ACT domain-containing protein (CHLRE_10g430450v5) in Chlamydomonas reinhardtii

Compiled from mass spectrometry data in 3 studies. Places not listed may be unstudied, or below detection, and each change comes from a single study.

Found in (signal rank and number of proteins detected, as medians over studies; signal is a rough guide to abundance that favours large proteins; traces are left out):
cultured cells — no. 1900 of 8300 (2 studies, 1500 to 2300)

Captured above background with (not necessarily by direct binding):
anti-HA pull-downs of plastid ribosomes (uL5c-HA) from Chlamydomonas reinhardtii CC-1690 cells vs anti-HA pull-downs from Chlamydomonas reinhardtii CC-1690 cells without HA-tagged protein | uL5c-HA pull-down vs untagged control, both at 25 °C | quantified only in L5-HA 25C (n=3)
anti-HA pull-downs of plastid ribosomes (uL5c-HA) from Chlamydomonas reinhardtii CC-1690 cells vs anti-HA pull-downs from Chlamydomonas reinhardtii CC-1690 cells without HA-tagged protein | uL5c-HA pull-down vs untagged control, both after 15 min at 40 °C | quantified only in L5-HA 15 min heat (n=3)
anti-HA pull-downs of plastid ribosomes (uL5c-HA) from Chlamydomonas reinhardtii CC-1690 cells vs anti-HA pull-downs from Chlamydomonas reinhardtii CC-1690 cells without HA-tagged protein | uL5c-HA pull-down vs untagged control, both after 180 min at 40 °C | quantified only in L5-HA 180 min heat (n=3)